**Hydroxyisovaleric acid**

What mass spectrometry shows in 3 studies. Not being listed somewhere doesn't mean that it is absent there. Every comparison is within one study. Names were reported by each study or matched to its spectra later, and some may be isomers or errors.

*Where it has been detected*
- blood serum (Homo sapiens)  2 studies
- feces (Homo sapiens)  1 study

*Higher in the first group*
- human stool samples | Crohn's disease vs non-IBD controls | 2.1× (n=56)